# EPB41L1 – Erythrocyte membrane protein band 4.1 like 1, Macaca fascicularis

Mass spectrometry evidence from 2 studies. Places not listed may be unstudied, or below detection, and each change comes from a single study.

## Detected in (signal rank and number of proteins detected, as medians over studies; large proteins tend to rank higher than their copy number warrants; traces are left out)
cerebral cortex	no. 170 of 5300 (1 study)
spinal cord	no. 290 of 5200 (1 study)

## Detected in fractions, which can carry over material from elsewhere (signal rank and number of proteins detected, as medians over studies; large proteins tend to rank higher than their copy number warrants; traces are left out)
cerebral cortex, synaptosomes	no. 440 of 7900 (1 study)